Title: PRKCD Protein kinase C delta type in Gallus gallus [A0A1D5PXN4]

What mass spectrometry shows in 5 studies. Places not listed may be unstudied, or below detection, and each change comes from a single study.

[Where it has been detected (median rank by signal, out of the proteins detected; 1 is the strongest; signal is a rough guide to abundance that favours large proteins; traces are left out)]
bursa of Fabricius (Gallus gallus with Reticuloendotheliosis virus); #350 of 5600 (1 study)
DT40 cells; #1400 of 6100 (1 study)
chondrogenic micromass culture; #3100 of 5900 (1 study)
brain; #4100 of 6300 (1 study)

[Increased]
chondrogenic micromass cultures from chicken embryonic limb bud chondroprogenitor cells; day 6 vs day 1 of chondrogenic culture: 2.4× (n=3)

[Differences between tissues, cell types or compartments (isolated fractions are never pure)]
Gallus gallus embryo cells; migrasomes (trypsin) vs cell body: 1.3× lower (n=2)